## Homeobox protein Hox-C8 (Hoxc8), Mus musculus [P09025]

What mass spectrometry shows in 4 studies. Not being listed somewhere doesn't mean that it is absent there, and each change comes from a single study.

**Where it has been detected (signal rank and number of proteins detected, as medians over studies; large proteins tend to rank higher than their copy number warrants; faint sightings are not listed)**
cytotoxic T cells  #3800 of 6800 (2 studies, 3700 to 3800)
neuroblastoma tumor  #4400 of 8200 (2 studies, 4000 to 4800)

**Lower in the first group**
in vitro activated cytotoxic T lymphocytes from mouse, maintained in IL-2 | cycloheximide vs none, during 4.5 h anti-CD3 restimulation, wild type | 1.7-fold (n=4)